Title: Pc (Polycomb group protein Pc) in Drosophila melanogaster [P26017]

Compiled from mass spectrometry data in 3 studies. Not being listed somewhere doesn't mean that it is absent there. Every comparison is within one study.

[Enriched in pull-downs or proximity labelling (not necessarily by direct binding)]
- NTAP-Ph pull-down vs mock pull-down [anti-protein A pull-downs from cryo-milled Drosophila melanogaster embryos]: 540-fold (n=3)
- anti-dCoREST pull-down vs IgG control [anti-dCoREST pull-downs from nuclear extracts of Drosophila melanogaster S2 cells]: quantified only in anti-dCoREST (n=4)
- hangover-GFP anti-GFP IP vs untagged control anti-GFP IP [nuclear extracts of Drosophila S2 cells]: 6.2-fold (n=3)